**L-serine dehydratase (ZMO0189) in Zymomonas mobilis**

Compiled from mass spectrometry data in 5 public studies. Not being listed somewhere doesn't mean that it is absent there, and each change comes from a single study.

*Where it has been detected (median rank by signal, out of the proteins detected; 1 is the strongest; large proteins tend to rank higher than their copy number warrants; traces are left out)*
• cultured cells  no. 470 of 1500 (5 studies, 380 to 770)

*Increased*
• Zymomonas mobilis ZM4 cells grown in minimal medium with glucose vs Zymomonas mobilis ZM4 cells grown in rich medium with glucose | minimal vs rich medium, anaerobic, growth phase | 1.6-fold (n=3)
• Zymomonas mobilis ZM4 cells grown in minimal medium with glucose vs Zymomonas mobilis ZM4 cells grown in rich medium with glucose | minimal vs rich medium, anaerobic, stationary phase | 1.9-fold (n=3)

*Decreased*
• extracellular fraction (culture supernatant) of Zymomonas mobilis ZM4 expressing Caulobacter crescentus glycosyl hydrolase GH3 | sucrose-adapted growth vs glucose growth | 1.7-fold (n=3)
• Zymomonas mobilis ZM4 cells grown in rich medium with glucose | aerobic vs anaerobic growth, rich medium, growth phase | 1.7-fold (n=3)
• Zymomonas mobilis ZM4 cells grown in rich medium with glucose | aerobic vs anaerobic growth, rich medium, stationary phase | 1.8-fold (n=3)